Title: Tc00.1047053503999.50 (Ubiquitin-conjugating enzyme-like, putative), Trypanosoma cruzi

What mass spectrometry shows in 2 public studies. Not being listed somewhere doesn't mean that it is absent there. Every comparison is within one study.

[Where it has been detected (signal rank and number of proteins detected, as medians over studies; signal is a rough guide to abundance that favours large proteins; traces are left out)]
cultured cells — #170 of 3200 (1 study)
cultured cells (Trypanosoma cruzi with Rattus norvegicus) — #190 of 3100 (1 study)
epimastigotes — #300 of 7500 (1 study)
amastigotes — #350 of 4700 (1 study)
trypomastigotes — #320 of 3400 (1 study)

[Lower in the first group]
cell-derived trypomastigotes vs epimastigotes — Trypanosoma cruzi Sylvio X10 cell culture-derived trypomastigotes from infected H9-C2 cardiomyocyte cultures vs Trypanosoma cruzi Sylvio X10 epimastigotes from axenic culture — 1.3× (n=4)